**SHexCer 18:1;O2/18:0;O**

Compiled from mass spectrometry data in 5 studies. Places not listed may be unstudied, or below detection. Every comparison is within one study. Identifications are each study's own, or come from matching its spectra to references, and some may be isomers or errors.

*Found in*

• basal ganglia (Mus musculus) | 2 studies
• cerebellum (Mus musculus) | 2 studies
• cerebral cortex (Mus musculus) | 2 studies
• hippocampus (Mus musculus) | 2 studies
• medulla (Mus musculus) | 2 studies
• midbrain (Mus musculus) | 2 studies
• thalamus (Mus musculus) | 2 studies
• superior frontal white matter (Homo sapiens) | 1 study
• superior parietal grey matter (Homo sapiens) | 1 study
• superior parietal white matter (Homo sapiens) | 1 study
• brain (Mus musculus) | 1 study
• hypothalamus (Mus musculus) | 1 study
• olfactory bulb (Mus musculus) | 1 study
• pons (Mus musculus) | 1 study
• cerebrum (Mus musculus) | 1 study

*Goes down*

• FTD with GRN mutation vs controls — postmortem superior frontal white matter of human brain — 2.2× (n=6)